# Homo sapiens Cytochrome b-c1 complex subunit 6, mitochondrial (UQCRH) (entries 1 to 230 of 690)

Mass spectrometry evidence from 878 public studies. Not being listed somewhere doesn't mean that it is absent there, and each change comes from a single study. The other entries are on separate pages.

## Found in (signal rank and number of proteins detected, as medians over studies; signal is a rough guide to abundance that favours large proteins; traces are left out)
induced hepatocytes [#46 of 5900 (1 study)]
interventricular septum [#120 of 5400 (1 study)]
QH cells [#120 of 3500 (1 study)]
left ventricle [#170 of 6200 (3 studies, 130 to 520)]
bone marrow plasma cells [#140 of 3900 (1 study)]
Purkinje cells [#150 of 3400 (1 study)]
left ventricle myocardium [#150 of 2700 (3 studies, 79 to 310)]
CA1 region of hippocampus [#220 of 5300 (1 study)]
right atrial appendage [#190 of 3900 (1 study)]
type 2 skeletal muscle fibers [#140 of 1900 (1 study)]
NBL-S cells [#220 of 3900 (1 study)]
OV231 cells [#300 of 7200 (1 study)]
perirhinal cortex [#250 of 4900 (1 study)]
entorhinal cortex [#260 of 4800 (1 study)]
HSC-6 cells [#220 of 3200 (1 study)]
cardiac microtissue [#260 of 3300 (1 study)]
type 1 skeletal muscle fibers [#200 of 1900 (1 study)]
OE33 cells [#280 of 3700 (1 study)]
neurons [#360 of 5800 (1 study)]
right ventricle myocardium [#240 of 2600 (1 study)]
soleus muscle [#360 of 5800 (1 study)]
leukemic stem/progenitor cells [#430 of 7800 (1 study)]
epithelial cells [#260 of 2900 (1 study)]
EBC-1 cells [#350 of 5000 (2 studies, 260 to 430)]
double-positive cells [#380 of 5800 (1 study)]
kidney tubules [#360 of 5000 (1 study)]
colorectal cancer organoid cells [#360 of 4700 (2 studies, 160 to 560)]
BT40 cells [#360 of 4600 (1 study)]
mobilized peripheral blood CD34+ cells [#490 of 8300 (1 study)]
cardiac organoids [#410 of 5200 (2 studies, 260 to 570)]
telencephalic organoids [#460 of 5900 (1 study)]
SCC-25 cells [#340 of 3300 (1 study)]
RPMI-8226 cells [#410 of 4500 (2 studies, 360 to 450)]
heart [#320 of 2800 (5 studies, 230 to 520)]
patient-derived tumoroids [#510 of 6600 (1 study)]
OVCAR-3 cells [#540 of 7300 (3 studies, 180 to 5100)]
amniotic fluid cells [#330 of 2700 (1 study)]
monocyte-derived mature dendritic cells (Homo sapiens with Human alphaherpesvirus 1) [#410 of 3900 (1 study)]
alveolar type 2 epithelial cells [#350 of 2600 (1 study)]
MDA-MB-436 cells [#280 of 1600 (1 study)]
skeletal muscle fibers [#320 of 2200 (7 studies, 58 to 1500)]
HUVEC-CS cells [#540 of 5900 (1 study)]
skin organoid epidermis [#600 of 7100 (1 study)]
heart left ventricle [#400 of 3100 (5 studies, 51 to 2300)]
mature monocyte-derived dendritic cells [#450 of 3800 (1 study)]
motor cortex [#410 of 3000 (1 study)]
temporal lobe [#460 of 3800 (1 study)]
NLF cells [#450 of 3600 (1 study)]
RH36 cells [#500 of 4300 (1 study)]
H1944 cells [#400 of 2700 (1 study)]
mature monocyte-derived dendritic cells (Homo sapiens with human herpesvirus 1) [#480 of 3800 (1 study)]
NCI-H23 cells [#580 of 5400 (2 studies, 360 to 800)]
brain [#520 of 4300 (2 studies, 500 to 530)]
PEO1 cells [#640 of 6300 (1 study)]
parietal cortex [#490 of 3700 (1 study)]
pelvis [#600 of 5400 (1 study)]
OCI-AML3 cells [#530 of 4100 (3 studies, 380 to 960)]
colon cancer cells [#650 of 6100 (1 study)]
MOLM-13 cells [#640 of 5800 (3 studies, 250 to 3300)]
pancreatic ductal adenocarcinoma xenograft (Homo sapiens with Mus musculus) [#450 of 2800 (1 study)]
LP-1 cells [#770 of 8100 (1 study)]
monocyte-derived mature dendritic cells [#540 of 3900 (1 study)]
sperm [#550 of 4000 (7 studies, 250 to 2400)]
monocyte-derived macrophages [#570 of 4300 (7 studies, 400 to 1800)]
vertebra [#670 of 5700 (1 study)]
SKM-1 cells [#700 of 6000 (1 study)]
endometrium [#580 of 4000 (1 study)]
IMR-32 cells [#520 of 3200 (1 study)]
Huh7 xenograft tumor (Homo sapiens with Mus musculus) [#620 of 4400 (1 study)]
H460 cells [#650 of 4800 (2 studies, 410 to 880)]
head and neck squamous cell carcinoma tumor [#900 of 9200 (1 study)]
mammary xenograft tumor (Homo sapiens with Mus musculus) [#850 of 8100 (1 study)]
A431 cells [#850 of 7900 (3 studies, 460 to 2000)]
myocardium [#520 of 2800 (1 study)]
lentoid bodies [#920 of 8700 (1 study)]
HPAF-II cells [#520 of 2700 (3 studies, 390 to 980)]
OV81.2 cells [#890 of 7200 (1 study)]
HepaRG cells [#500 of 2200 (3 studies, 260 to 1200)]
OCI-AML5 cells [#810 of 5900 (1 study)]
Panc-1 cells [#900 of 7200 (4 studies, 460 to 1300)]
MM6 cells [#820 of 5900 (1 study)]
PeTa cells [#650 of 3700 (1 study)]
SK-N-BE(2)-C cells [#740 of 4700 (1 study)]
U-87 MG cells [#820 of 5700 (2 studies, 540 to 1100)]
occipital artery [#720 of 4200 (1 study)]
skeletal muscle [#500 of 2000 (14 studies, middle half 190 to 860)]
monocyte-derived mature dendritic cells (Homo sapiens with Human alphaherpesvirus 2) [#700 of 3900 (1 study)]
EOL-1 cells [#860 of 5900 (1 study)]
ascending colon [#540 of 2300 (1 study)]
occipital cortex [#700 of 3800 (1 study)]
CD34+ hematopoietic stem/progenitor cells [#950 of 7000 (1 study)]
cerebral cortex [#770 of 4600 (4 studies, 330 to 3400)]
MV4-11 cells [#880 of 6000 (5 studies, 530 to 2500)]
HEL92.1.7 cells [#880 of 5800 (1 study)]
LGG275 astrocytoma cells [#840 of 5300 (1 study)]
breast tumor [#660 of 3200 (3 studies, 200 to 1500)]
CuFi-5 cells [#700 of 3700 (1 study)]
HMC3 cells [#1000 of 8100 (2 studies, 420 to 1700)]
aortic smooth muscle cells [#850 of 5300 (1 study)]
KG-1 cells [#910 of 6000 (1 study)]
ileum [#700 of 3500 (1 study)]
ME-1 cells [#900 of 5800 (1 study)]
placental villi [#680 of 3200 (1 study)]
BEAS-2B cells [#850 of 5100 (2 studies, 310 to 1400)]
anus [#600 of 2600 (1 study)]
ReN-derived astrocytes [#580 of 2300 (1 study)]
iPSC-derived cardiomyocytes [#970 of 6500 (3 studies, 450 to 1300)]
QBI-293 cells [#1000 of 7000 (1 study)]
SIG-M5 cells [#920 of 5800 (1 study)]
lung microvascular endothelial cells [#830 of 4600 (1 study)]
HaCaT cells [#780 of 3900 (5 studies, 550 to 5400)]
MCF10A cells [#880 of 4900 (8 studies, middle half 530 to 3900)]
high-grade glioma [#740 of 3500 (2 studies, 320 to 1200)]
THP-1 macrophages [#900 of 4900 (7 studies, 190 to 4900)]
peripheral blood leukemia cells [#960 of 5600 (2 studies, 940 to 980)]
UM-UC-3 cells [#930 of 5200 (1 study)]
MD55A3 cells [#1100 of 7700 (1 study)]
placental villi (Homo sapiens with Zika virus) [#740 of 3200 (1 study)]
intestinal organoid monolayers (Homo sapiens with microbial community) [#1000 of 6300 (1 study)]
H4 cells [#940 of 5100 (1 study)]
mature monocyte-derived dendritic cells (Homo sapiens with human herpesvirus 2) [#820 of 3800 (1 study)]
PLB-985 cells [#1000 of 5900 (1 study)]
OPM-2 cells [#1200 of 8100 (1 study)]
ML-2 cells [#1000 of 5800 (1 study)]
hippocampus [#860 of 4200 (3 studies, 320 to 1200)]
sweat [#400 of 920 (2 studies, 400 to 410)]
thyroid [#590 of 1900 (3 studies, 230 to 1000)]
KYSE-270 cells [#1200 of 8300 (1 study)]
nasal epithelium ALI culture (Homo sapiens with Severe acute respiratory syndrome coronavirus 2) [#880 of 4300 (1 study)]
HEL cells [#1000 of 5500 (1 study)]
epidermis of skin equivalent [#820 of 3700 (1 study)]
KM12 cells [#1100 of 6700 (1 study)]
medulla oblongata [#740 of 2900 (1 study)]
Mono-Mac-6 cells [#1100 of 6000 (1 study)]
circulating osteoprogenitor cells [#730 of 2900 (1 study)]
iPSC-derived macrophages [#1100 of 6400 (2 studies, 860 to 1300)]
AML cells [#1100 of 6000 (3 studies, 440 to 4000)]
nasal epithelium ALI culture [#900 of 4300 (1 study)]
hESC-derived organoids [#1200 of 7200 (1 study)]
PL-21 cells [#1100 of 5700 (1 study)]
endothelial colony forming cells [#1300 of 8300 (1 study)]
OCI-AML2 cells [#1000 of 5200 (2 studies, 710 to 1300)]
143B cells [#950 of 4500 (1 study)]
UT-7 cells [#1100 of 5900 (1 study)]
U251 cells [#1100 of 5700 (2 studies, 820 to 1400)]
A1847 cells [#970 of 4400 (1 study)]
RS4;11 cells [#1100 of 5800 (1 study)]
proximal colon [#580 of 1600 (1 study)]
lung adenocarcinoma cells [#1200 of 7100 (2 studies, 730 to 1800)]
Kasumi-1 cells [#1100 of 5200 (2 studies, 840 to 1300)]
NCI-H660 cells [#1400 of 9500 (1 study)]
VL-17A cells [#1200 of 6100 (1 study)]
NCI-H1650 cells [#860 of 3300 (1 study)]
muscle-tendon tissue [#820 of 3000 (1 study)]
AMO-1 cells [#940 of 3900 (2 studies, 810 to 1100)]
induced neurons [#1300 of 7600 (3 studies, 760 to 3100)]
tumor-associated macrophages [#1000 of 4700 (2 studies, 290 to 1800)]
HPNE cells [#1100 of 4900 (1 study)]
MIA PaCa-2 cells [#1100 of 4900 (9 studies, middle half 740 to 1200)]
iPSC-derived midbrain dopaminergic neurons [#1300 of 6800 (2 studies, 1200 to 1300)]
SK-N-SH cells [#880 of 3300 (1 study)]
terminal ileum [#600 of 1500 (1 study)]
SD-1 cells [#1200 of 5700 (1 study)]
prostate cancer cells [#1400 of 8400 (2 studies, 710 to 2100)]
Huh7 cells [#1300 of 7200 (11 studies, middle half 860 to 3300)]
primary hepatocytes [#1100 of 4900 (3 studies, 720 to 2800)]
granulosa cells [#1000 of 4200 (2 studies, 950 to 1100)]
kidney [#820 of 2700 (6 studies, 290 to 1100)]
colorectal tumor [#1000 of 4000 (5 studies, 550 to 1800)]
medulloblastoma [#1300 of 7200 (1 study)]
pancreatic islets [#1000 of 4100 (2 studies, 460 to 1600)]
distal colon [#630 of 1600 (1 study)]
HSMM-C3 cells [#1000 of 4100 (1 study)]
HFF-1 cells (Homo sapiens with Monkeypox virus) [#880 of 3000 (1 study)]
BLM cells [#1400 of 7700 (1 study)]
KG-1a cells [#1200 of 6000 (1 study)]
A431/CCKBR cells [#950 of 3500 (1 study)]
Capan-2 cells [#970 of 3700 (2 studies, 900 to 1000)]
SK-HEP-1 cells [#970 of 3600 (1 study)]
prostate [#410 of 640 (1 study)]
TT cells [#1500 of 8100 (1 study)]
22Rv1 cells [#950 of 3500 (5 studies, 560 to 1300)]
U937 cells [#1200 of 5800 (5 studies, 630 to 3000)]
A2780 cells [#1400 of 7600 (2 studies, 1100 to 1700)]
H1299 cells [#1300 of 5900 (2 studies, 710 to 1800)]
HL-60 cells [#1200 of 5400 (3 studies, 700 to 1800)]
H441 cells [#1400 of 7600 (3 studies, 770 to 1800)]
cerebellum [#1000 of 3800 (3 studies, 460 to 1300)]
SGBS preadipocytes [#840 of 2600 (1 study)]
HCT116 cells [#1200 of 5300 (22 studies, middle half 830 to 1700)]
colon [#1100 of 4300 (8 studies, middle half 980 to 1400)]
colon organoids [#1100 of 4500 (2 studies, 610 to 1600)]
dermis [#470 of 810 (1 study)]
C3A cells [#980 of 3400 (1 study)]
temporal artery [#1100 of 4200 (1 study)]
mesenchymal stem cells [#1300 of 6300 (3 studies, 590 to 1900)]
induced pluripotent stem cells [#1500 of 7700 (15 studies, middle half 840 to 2300)]
Calu-3 cells (Homo sapiens with Severe acute respiratory syndrome coronavirus 2) [#1500 of 7500 (2 studies, 1300 to 1600)]
right atrium [#1200 of 5200 (1 study)]
regulatory T cells [#950 of 3100 (1 study)]
MKL-1 cells (Homo sapiens with Merkel cell polyomavirus) [#1100 of 3900 (1 study)]
premotor cortex [#1100 of 3700 (1 study)]
ovarian tumor [#1500 of 7700 (2 studies, 840 to 2200)]
thymus [#970 of 3100 (1 study)]
placenta [#790 of 2000 (2 studies, 320 to 1300)]
HT-1080 cells [#1600 of 8200 (3 studies, 760 to 3400)]
THP-1 cells [#1300 of 5200 (12 studies, middle half 1000 to 1600)]
pancreas [#900 of 2600 (3 studies, 890 to 970)]
WaGa cells (Homo sapiens with Merkel cell polyomavirus) [#1100 of 4200 (1 study)]
liver [#1200 of 4800 (13 studies, middle half 590 to 1900)]
hTERT RPE-1 cells [#1400 of 6100 (2 studies, 860 to 2000)]
SK-N-SH cells (Homo sapiens with West Nile virus) [#1000 of 3200 (1 study)]
intervertebral disc [#670 of 1400 (1 study)]
peripheral blood AML blasts [#1300 of 5500 (1 study)]
cultured adipocytes [#1400 of 6000 (1 study)]
K562 cells [#1400 of 6200 (15 studies, middle half 990 to 2800)]
iPSC-derived myoblasts [#1400 of 5700 (1 study)]
HEK293T cells [#1400 of 5700 (27 studies, middle half 820 to 1800)]
BeWo b30 cells [#1200 of 4000 (1 study)]
SK-MEL-239 cells [#1300 of 4700 (1 study)]
AsPC-1 cells [#930 of 2500 (1 study)]
SW48 cells [#1100 of 3400 (1 study)]
cortical neurons [#870 of 2200 (1 study)]
conventional CD4+ T cells [#1000 of 3000 (1 study)]
Jurkat cells [#1500 of 6500 (12 studies, middle half 1400 to 3500)]
451Lu cells [#1200 of 4000 (1 study)]
umbilical cord blood [#880 of 2200 (1 study)]
HEK293 cells [#1600 of 6800 (29 studies, middle half 800 to 2400)]
HPAC cells [#930 of 2400 (1 study)]
786-O cells [#890 of 2200 (1 study)]